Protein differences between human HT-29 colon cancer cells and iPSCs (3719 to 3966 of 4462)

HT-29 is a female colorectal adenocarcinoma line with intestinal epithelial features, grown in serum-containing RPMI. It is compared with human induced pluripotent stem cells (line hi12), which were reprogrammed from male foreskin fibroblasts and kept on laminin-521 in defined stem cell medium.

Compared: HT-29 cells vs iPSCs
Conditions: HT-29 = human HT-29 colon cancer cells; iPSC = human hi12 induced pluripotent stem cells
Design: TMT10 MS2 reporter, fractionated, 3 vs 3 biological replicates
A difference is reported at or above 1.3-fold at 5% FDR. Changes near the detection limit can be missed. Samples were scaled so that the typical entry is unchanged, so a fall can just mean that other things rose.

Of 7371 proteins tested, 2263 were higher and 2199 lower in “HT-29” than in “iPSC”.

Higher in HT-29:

| symbol | protein name | fold | replicates agreeing |
| --- | --- | --- | --- |
| SH2B1 | SH2B adapter protein 1 | 1.4× | 3/3 |
| CFI | Complement factor I | 1.4× | 3/3 |
| ARHGEF10L | Rho guanine nucleotide exchange factor 10-like protein | 1.4× | 3/3 |
| EXOC3 | Exocyst complex component 3 | 1.4× | 3/3 |
| WDR73 | Integrator complex assembly factor WDR73 | 1.4× | 3/3 |
| ADNP | Activity-dependent neuroprotector homeobox protein | 1.4× | 3/3 |
| PHKA2 | Phosphorylase b kinase regulatory subunit alpha, liver isoform | 1.4× | 3/3 |
| ZZZ3 | ZZ-type zinc finger-containing protein 3 | 1.4× | 3/3 |
| GLRX3 | Glutaredoxin-3 | 1.4× | 3/3 |
| FRG1 | Protein FRG1 | 1.4× | 3/3 |
| IFT74 | Intraflagellar transport protein 74 homolog | 1.4× | 3/3 |
| RNF113A | E3 ubiquitin-protein ligase RNF113A | 1.4× | 3/3 |
| NOP14 | Nucleolar protein 14 | 1.4× | 3/3 |
| SNX5 | Sorting nexin-5 | 1.4× | 3/3 |
| NAP1L4 | Nucleosome assembly protein 1-like 4 | 1.4× | 3/3 |
| AKAP13 | A-kinase anchor protein 13 | 1.4× | 3/3 |
| MRPL9 | Large ribosomal subunit protein bL9m | 1.4× | 3/3 |
| FRYL | Protein furry homolog-like | 1.4× | 3/3 |
| NDUFA8 | NADH dehydrogenase [ubiquinone] 1 alpha subcomplex subunit 8 | 1.4× | 3/3 |
| NUDT2 | Bis(5'-nucleosyl)-tetraphosphatase [asymmetrical] | 1.4× | 3/3 |
| EIF3H | Eukaryotic translation initiation factor 3 subunit H | 1.4× | 3/3 |
| API5 | Apoptosis inhibitor 5 | 1.4× | 3/3 |
| IMMT | MICOS complex subunit MIC60 | 1.4× | 3/3 |
| IFI30 | Gamma-interferon-inducible lysosomal thiol reductase | 1.4× | 3/3 |
| USF1 | Upstream stimulatory factor 1 | 1.4× | 3/3 |
| RANBP9 | Ran-binding protein 9 | 1.4× | 3/3 |
| PPFIA1 | Liprin-alpha-1 | 1.4× | 3/3 |
| GOLGA3 | Golgin subfamily A member 3 | 1.4× | 3/3 |
| TMLHE | Trimethyllysine dioxygenase, mitochondrial | 1.4× | 3/3 |
| PPP1R7 | Protein phosphatase 1 regulatory subunit 7 | 1.4× | 3/3 |
| STK38 | Serine/threonine-protein kinase 38 | 1.4× | 3/3 |
| SNX12 | Sorting nexin-12 | 1.4× | 3/3 |
| ICA1 | Islet cell autoantigen 1 | 1.4× | 3/3 |
| RABGAP1 | Rab GTPase-activating protein 1 | 1.4× | 3/3 |
| IFT88 | Intraflagellar transport protein 88 homolog | 1.4× | 3/3 |
| APMAP | Adipocyte plasma membrane-associated protein | 1.4× | 3/3 |
| RAD50 | DNA repair protein RAD50 | 1.4× | 3/3 |
| NCOR2 | Nuclear receptor corepressor 2 | 1.4× | 3/3 |
| FNDC3A | Fibronectin type-III domain-containing protein 3A | 1.4× | 3/3 |
| GPKOW | G-patch domain and KOW motifs-containing protein | 1.4× | 3/3 |
| PMPCB | Mitochondrial-processing peptidase subunit beta | 1.4× | 3/3 |
| KRR1 | KRR1 small subunit processome component homolog | 1.4× | 3/3 |
| CAPZB | F-actin-capping protein subunit beta | 1.4× | 3/3 |
| GNS | N-acetylglucosamine-6-sulfatase | 1.4× | 3/3 |
| ADI1 | Acireductone dioxygenase | 1.4× | 3/3 |
| PAFAH1B3 | Platelet-activating factor acetylhydrolase IB subunit alpha1 | 1.4× | 3/3 |
| HARS1 | Histidine--tRNA ligase, cytoplasmic | 1.4× | 3/3 |
| LRPAP1 | Alpha-2-macroglobulin receptor-associated protein | 1.4× | 3/3 |
| UTY | Histone demethylase UTY | 1.4× | 3/3 |
| RPS19 | Small ribosomal subunit protein eS19 | 1.4× | 3/3 |
| VPS28 | Vacuolar protein sorting-associated protein 28 homolog | 1.4× | 3/3 |
| MMACHC | Cyanocobalamin reductase / alkylcobalamin dealkylase | 1.4× | 3/3 |
| SLC7A11 | Cystine/glutamate transporter | 1.4× | 3/3 |
| IQGAP3 | Ras GTPase-activating-like protein IQGAP3 | 1.4× | 3/3 |
| TRIP12 | E3 ubiquitin-protein ligase TRIP12 | 1.4× | 3/3 |
| CHID1 | Chitinase domain-containing protein 1 | 1.4× | 3/3 |
| LLGL2 | LLGL scribble cell polarity complex component 2 | 1.4× | 3/3 |
| THOC2 | THO complex subunit 2 | 1.4× | 3/3 |
| NECTIN2 | Nectin-2 | 1.4× | 3/3 |
| GOLGA4 | Golgin subfamily A member 4 | 1.4× | 3/3 |
| RTEL1 | Regulator of telomere elongation helicase 1 | 1.4× | 3/3 |
| ANKRD27 | Ankyrin repeat domain-containing protein 27 | 1.4× | 3/3 |
| ATG16L1 | Autophagy-related protein 16-1 | 1.4× | 3/3 |
| SEPTIN11 | Septin-11 | 1.4× | 3/3 |
| ISOC2 | Isochorismatase domain-containing protein 2 | 1.4× | 3/3 |
| ZFP64 | Zinc finger protein 64 | 1.4× | 3/3 |
| RNF126 | E3 ubiquitin-protein ligase RNF126 | 1.4× | 3/3 |
| GBP2 | Guanylate-binding protein 2 | 1.4× | 3/3 |
| PELO | Protein pelota homolog | 1.4× | 3/3 |
| HGF | Hepatocyte growth factor | 1.4× | 3/3 |
| NACC2 | Nucleus accumbens-associated protein 2 | 1.4× | 3/3 |
| TP53BP1 | TP53-binding protein 1 | 1.4× | 3/3 |
| DHCR7 | 7-dehydrocholesterol reductase | 1.4× | 3/3 |
| SLC25A19 | Mitochondrial thiamine pyrophosphate carrier | 1.4× | 3/3 |
| TPP2 | Tripeptidyl-peptidase 2 | 1.4× | 3/3 |
| UBXN6 | UBX domain-containing protein 6 | 1.4× | 3/3 |
| SLU7 | Pre-mRNA-splicing factor SLU7 | 1.4× | 3/3 |
| DIS3 | Exosome complex exonuclease RRP44 | 1.4× | 3/3 |
| SP140L/SP140 | Nuclear body protein SP140-like protein | 1.4× | 3/3 |
| IARS2 | Isoleucine--tRNA ligase, mitochondrial | 1.4× | 3/3 |
| ITPKC | Inositol-trisphosphate 3-kinase C | 1.4× | 3/3 |
| PRPF3 | U4/U6 small nuclear ribonucleoprotein Prp3 | 1.4× | 3/3 |
| ALDH2 | Aldehyde dehydrogenase, mitochondrial | 1.4× | 3/3 |
| VAMP2 | Vesicle-associated membrane protein 2 | 1.4× | 3/3 |
| PKMYT1 | Membrane-associated tyrosine- and threonine-specific cdc2-inhibitory kinase | 1.4× | 3/3 |
| ETNK1 | Ethanolamine kinase 1 | 1.4× | 3/3 |
| E2F3 | Transcription factor E2F3 | 1.4× | 3/3 |
| KDM2A | Lysine-specific demethylase 2A | 1.4× | 3/3 |
| C19orf53 | Leydig cell tumor 10 kDa protein homolog | 1.4× | 3/3 |
| DSC2 | Desmocollin-2 | 1.4× | 3/3 |
| SUCLA2 | Succinate--CoA ligase [ADP-forming] subunit beta, mitochondrial | 1.4× | 3/3 |
| FGFR1OP2 | FGFR1 oncogene partner 2 | 1.4× | 3/3 |
| SUPT3H | Transcription initiation protein SPT3 homolog | 1.4× | 3/3 |
| STK25 | Serine/threonine-protein kinase 25 | 1.4× | 3/3 |
| CFAP97 | Cilia- and flagella-associated protein 97 | 1.4× | 3/3 |
| MIPEP | Mitochondrial intermediate peptidase | 1.4× | 3/3 |
| NDUFS5 | NADH dehydrogenase [ubiquinone] iron-sulfur protein 5 | 1.4× | 3/3 |
| RAB5B | Ras-related protein Rab-5B | 1.4× | 3/3 |
| ZFYVE16 | Zinc finger FYVE domain-containing protein 16 | 1.4× | 3/3 |
| CRYZ | Quinone oxidoreductase | 1.4× | 3/3 |
| AARSD1 | Alanyl-tRNA editing protein Aarsd1 | 1.4× | 3/3 |
| TNFRSF1A | Tumor necrosis factor receptor superfamily member 1A | 1.4× | 3/3 |
| XRCC1 | DNA repair protein XRCC1 | 1.4× | 3/3 |
| PTPN1 | Tyrosine-protein phosphatase non-receptor type 1 | 1.4× | 3/3 |
| HSPD1 | 60 kDa heat shock protein, mitochondrial | 1.4× | 3/3 |
| PHF2 | Lysine-specific demethylase PHF2 | 1.4× | 3/3 |
| COMMD5 | COMM domain-containing protein 5 | 1.4× | 3/3 |
| FBXO28 | F-box only protein 28 | 1.4× | 3/3 |
| GLTP | Glycolipid transfer protein | 1.4× | 3/3 |
| PFDN4 | Prefoldin subunit 4 | 1.4× | 3/3 |
| TMPO | Lamina-associated polypeptide 2, isoform alpha | 1.4× | 3/3 |
| BCAS2 | Pre-mRNA-splicing factor SPF27 | 1.4× | 3/3 |
| PKP4 | Plakophilin-4 | 1.4× | 3/3 |
| BRIX1 | Ribosome biogenesis protein BRX1 homolog | 1.4× | 3/3 |
| BCKDHA | 2-oxoisovalerate dehydrogenase subunit alpha, mitochondrial | 1.4× | 3/3 |
| NR2C2 | Nuclear receptor subfamily 2 group C member 2 | 1.4× | 3/3 |
| RBM28 | RNA-binding protein 28 | 1.4× | 3/3 |
| BLTP2 | Bridge-like lipid transfer protein family member 2 | 1.4× | 3/3 |
| PDCD4 | Programmed cell death protein 4 | 1.4× | 3/3 |
| DLD | Dihydrolipoyl dehydrogenase, mitochondrial | 1.4× | 3/3 |
| SAP30L | Histone deacetylase complex subunit SAP30L | 1.4× | 3/3 |
| DNAJC21 | DnaJ homolog subfamily C member 21 | 1.4× | 3/3 |
| CHTF18 | Chromosome transmission fidelity protein 18 homolog | 1.4× | 3/3 |
| ISG20L2 | Interferon-stimulated 20 kDa exonuclease-like 2 | 1.4× | 3/3 |

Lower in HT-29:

| symbol | description | fold | replicates agreeing |
| --- | --- | --- | --- |
| GNAI2 | Guanine nucleotide-binding protein G(i) subunit alpha-2 | 1.4× | 3/3 |
| SNX33 | Sorting nexin-33 | 1.4× | 3/3 |
| PLEKHA5 | Pleckstrin homology domain-containing family A member 5 | 1.4× | 3/3 |
| AKAP8 | A-kinase anchor protein 8 | 1.4× | 3/3 |
| ALG13 | UDP-N-acetylglucosamine transferase subunit ALG13 | 1.4× | 3/3 |
| AAK1 | AP2-associated protein kinase 1 | 1.4× | 3/3 |
| PWP1 | Periodic tryptophan protein 1 homolog | 1.4× | 3/3 |
| MTCH1 | Mitochondrial carrier homolog 1 | 1.4× | 3/3 |
| UBAP1 | Ubiquitin-associated protein 1 | 1.4× | 3/3 |
| NAAA | N-acylethanolamine-hydrolyzing acid amidase | 1.4× | 3/3 |
| PKN3 | Serine/threonine-protein kinase N3 | 1.4× | 3/3 |
| INTS8 | Integrator complex subunit 8 | 1.4× | 3/3 |
| TIPRL | TIP41-like protein | 1.4× | 3/3 |
| SNRPC | U1 small nuclear ribonucleoprotein C | 1.4× | 3/3 |
| RSPRY1 | RING finger and SPRY domain-containing protein 1 | 1.4× | 3/3 |
| METTL3 | N(6)-adenosine-methyltransferase catalytic subunit METTL3 | 1.4× | 3/3 |
| MCM4 | DNA replication licensing factor MCM4 | 1.4× | 3/3 |
| ARF6 | ADP-ribosylation factor 6 | 1.4× | 3/3 |
| MED23 | Mediator of RNA polymerase II transcription subunit 23 | 1.4× | 3/3 |
| UCK1 | Uridine-cytidine kinase 1 | 1.4× | 3/3 |
| KIFBP | KIF-binding protein | 1.4× | 3/3 |
| ASPHD2 | Aspartate beta-hydroxylase domain-containing protein 2 | 1.4× | 3/3 |
| OSBPL11 | Oxysterol-binding protein-related protein 11 | 1.4× | 3/3 |
| NFX1 | Transcriptional repressor NF-X1 | 1.4× | 3/3 |
| WASHC4 | WASH complex subunit 4 | 1.4× | 3/3 |
| FAHD2A/FAHD2B | Oxaloacetate tautomerase FAHD2A, mitochondrial | 1.4× | 3/3 |
| HAUS8 | HAUS augmin-like complex subunit 8 | 1.4× | 3/3 |
| ZNF318 | Zinc finger protein 318 | 1.4× | 3/3 |
| APOL2 | Apolipoprotein L2 | 1.4× | 3/3 |
| PLRG1 | Pleiotropic regulator 1 | 1.4× | 3/3 |
| POGLUT3 | Protein O-glucosyltransferase 3 | 1.4× | 3/3 |
| ATP2A3 | Sarcoplasmic/endoplasmic reticulum calcium ATPase 3 | 1.4× | 3/3 |
| SENP2 | Sentrin-specific protease 2 | 1.4× | 3/3 |
| FBXO30 | F-box only protein 30 | 1.4× | 3/3 |
| ZBED5 | Zinc finger BED domain-containing protein 5 | 1.4× | 3/3 |
| NOP58 | Nucleolar protein 58 | 1.4× | 3/3 |
| ZFP36L1 | mRNA decay activator protein ZFP36L1 | 1.4× | 3/3 |
| YLPM1 | YLP motif-containing protein 1 | 1.4× | 3/3 |
| SDAD1 | Protein SDA1 homolog | 1.4× | 3/3 |
| L3MBTL2 | Lethal(3)malignant brain tumor-like protein 2 | 1.4× | 3/3 |
| CCDC51 | Mitochondrial potassium channel | 1.4× | 3/3 |
| PAPSS1 | Bifunctional 3'-phosphoadenosine 5'-phosphosulfate synthase 1 | 1.4× | 3/3 |
| TOMM5 | Mitochondrial import receptor subunit TOM5 homolog | 1.4× | 3/3 |
| PLPBP | Pyridoxal phosphate homeostasis protein | 1.4× | 3/3 |
| DOCK6 | Dedicator of cytokinesis protein 6 | 1.4× | 3/3 |
| ZNF385A | Zinc finger protein 385A | 1.4× | 3/3 |
| RPS3 | Small ribosomal subunit protein uS3 | 1.4× | 3/3 |
| ING1 | Inhibitor of growth protein 1 | 1.4× | 3/3 |
| LANCL1 | Glutathione S-transferase LANCL1 | 1.4× | 3/3 |
| ELP1 | Elongator complex protein 1 | 1.4× | 3/3 |
| PRKAG1 | 5'-AMP-activated protein kinase subunit gamma-1 | 1.4× | 3/3 |
| LEMD2 | LEM domain-containing protein 2 | 1.4× | 3/3 |
| GSE1 | Genetic suppressor element 1 | 1.4× | 3/3 |
| FBXO21 | F-box only protein 21 | 1.4× | 3/3 |
| HPS5 | BLOC-2 complex member HPS5 | 1.4× | 3/3 |
| RECQL5 | ATP-dependent DNA helicase Q5 | 1.4× | 3/3 |
| GBE1 | 1,4-alpha-glucan-branching enzyme | 1.4× | 3/3 |
| RPS9 | Small ribosomal subunit protein uS4 | 1.4× | 3/3 |
| RBM12 | RNA-binding protein 12 | 1.4× | 3/3 |
| CGN | Cingulin | 1.4× | 3/3 |
| MAST2 | Microtubule-associated serine/threonine-protein kinase 2 | 1.4× | 3/3 |
| WDR75 | WD repeat-containing protein 75 | 1.4× | 3/3 |
| DDX12P | Putative ATP-dependent DNA helicase DDX12 | 1.4× | 3/3 |
| GATD3 | Glutamine amidotransferase-like class 1 domain-containing protein 3, mitochondrial | 1.4× | 3/3 |
| SARS2 | Serine--tRNA ligase, mitochondrial | 1.4× | 3/3 |
| FNTA | Protein farnesyltransferase/geranylgeranyltransferase type-1 subunit alpha | 1.4× | 3/3 |
| TBCC | Tubulin-specific chaperone C | 1.4× | 3/3 |
| NOP9 | Nucleolar protein 9 | 1.4× | 3/3 |
| USP33 | Ubiquitin carboxyl-terminal hydrolase 33 | 1.4× | 3/3 |
| XPO6 | Exportin-6 | 1.4× | 3/3 |
| C1GALT1 | Glycoprotein-N-acetylgalactosamine 3-beta-galactosyltransferase 1 | 1.4× | 3/3 |
| GNL2 | Nucleolar GTP-binding protein 2 | 1.4× | 3/3 |
| CENPV | Centromere protein V | 1.4× | 3/3 |
| TACC3 | Transforming acidic coiled-coil-containing protein 3 | 1.4× | 3/3 |
| CDK4 | Cyclin-dependent kinase 4 | 1.4× | 3/3 |
| RALBP1 | RalA-binding protein 1 | 1.4× | 3/3 |
| RANBP3 | Ran-binding protein 3 | 1.4× | 3/3 |
| DARS1 | Aspartate--tRNA ligase, cytoplasmic | 1.4× | 3/3 |
| UTP15 | U3 small nucleolar RNA-associated protein 15 homolog | 1.4× | 3/3 |
| NAE1 | NEDD8-activating enzyme E1 regulatory subunit | 1.4× | 3/3 |
| MRPS28 | Small ribosomal subunit protein bS1m | 1.4× | 3/3 |
| NCAPG | Condensin complex subunit 3 | 1.4× | 3/3 |
| BRPF1 | Peregrin | 1.4× | 3/3 |
| XPO5 | Exportin-5 | 1.4× | 3/3 |
| POLR3A | DNA-directed RNA polymerase III subunit RPC1 | 1.4× | 3/3 |
| TECR | Very-long-chain enoyl-CoA reductase | 1.4× | 3/3 |
| YEATS4 | YEATS domain-containing protein 4 | 1.4× | 3/3 |
| YIF1A | Protein YIF1A | 1.4× | 3/3 |
| ATP6V1C1 | V-type proton ATPase subunit C 1 | 1.4× | 3/3 |
| TRIT1 | tRNA dimethylallyltransferase | 1.4× | 3/3 |
| RPL36AL | Ribosomal protein eL42-like | 1.4× | 3/3 |
| WRAP53 | Telomerase Cajal body protein 1 | 1.4× | 3/3 |
| SIN3A | Paired amphipathic helix protein Sin3a | 1.4× | 3/3 |
| RB1CC1 | RB1-inducible coiled-coil protein 1 | 1.4× | 3/3 |
| HMGB3 | High mobility group protein B3 | 1.4× | 3/3 |
| DCUN1D1 | DCN1-like protein 1 | 1.4× | 3/3 |
| TATDN3 | Deoxyribonuclease TATDN3 | 1.4× | 3/3 |
| MRPS24 | Small ribosomal subunit protein uS3m | 1.4× | 3/3 |
| GPRASP2 | G-protein coupled receptor-associated sorting protein 2 | 1.4× | 3/3 |
| R3HCC1L | Coiled-coil domain-containing protein R3HCC1L | 1.4× | 3/3 |
| ZFYVE26 | Zinc finger FYVE domain-containing protein 26 | 1.4× | 3/3 |
| IPO4 | Importin-4 | 1.4× | 3/3 |
| EIF3L | Eukaryotic translation initiation factor 3 subunit L | 1.4× | 3/3 |
| METTL5 | rRNA N(6)-adenosine-methyltransferase METTL5 | 1.4× | 3/3 |
| IST1 | IST1 homolog | 1.4× | 3/3 |
| SNX18 | Sorting nexin-18 | 1.4× | 3/3 |
| ZNF638 | Zinc finger protein 638 | 1.4× | 3/3 |
| ZNF593 | Zinc finger protein 593 | 1.4× | 3/3 |
| RPP25L | Ribonuclease P protein subunit p25-like protein | 1.4× | 3/3 |
| RNF167 | E3 ubiquitin-protein ligase RNF167 | 1.4× | 3/3 |
| FASTKD2 | FAST kinase domain-containing protein 2, mitochondrial | 1.4× | 3/3 |
| PSMD4 | 26S proteasome non-ATPase regulatory subunit 4 | 1.4× | 3/3 |
| WDR43 | WD repeat-containing protein 43 | 1.4× | 3/3 |
| EXOSC6 | Exosome complex component MTR3 | 1.4× | 3/3 |
| GOLM1 | Golgi membrane protein 1 | 1.4× | 3/3 |
| RAB43 | Ras-related protein Rab-43 | 1.4× | 3/3 |
| PPP1R12A | Protein phosphatase 1 regulatory subunit 12A | 1.4× | 3/3 |
| ACTN1 | Alpha-actinin-1 | 1.4× | 3/3 |
| MOSPD2 | Motile sperm domain-containing protein 2 | 1.4× | 3/3 |
| CDK17 | Cyclin-dependent kinase 17 | 1.4× | 3/3 |
| TMED9 | Transmembrane emp24 domain-containing protein 9 | 1.4× | 3/3 |
| SLC25A11 | Mitochondrial 2-oxoglutarate/malate carrier protein | 1.4× | 3/3 |
| MIEF1 | Mitochondrial dynamics protein MIEF1 | 1.4× | 3/3 |
| ARID1A | AT-rich interactive domain-containing protein 1A | 1.4× | 3/3 |